C03F11.3 (Uncharacterized protein C03F11.3) in Caenorhabditis elegans [Q11124]

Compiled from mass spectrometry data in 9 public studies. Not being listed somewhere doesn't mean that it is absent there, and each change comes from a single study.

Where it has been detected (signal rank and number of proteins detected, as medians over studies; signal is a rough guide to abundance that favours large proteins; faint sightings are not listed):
intestine [#740 of 2100 (1 study)]
young adult [#1800 of 4900 (1 study)]
whole animal [#3000 of 5500 (2 studies, 2200 to 3800)]
whole body [#3100 of 5200 (4 studies, 3000 to 3600)]
whole organism [#3100 of 5300 (1 study)]
L4 larva [#3600 of 6000 (1 study)]

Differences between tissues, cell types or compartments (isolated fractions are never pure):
gonad vs intestine, single-worm tissue, in Caenorhabditis elegans: quantified only in intestine, 1 worm (n=6)
gonad vs intestine, tissue pooled from five worms, in Caenorhabditis elegans: quantified only in intestine, 5 worms (n=4)
gonad vs intestine, in Caenorhabditis elegans: quantified only in intestine (n=3)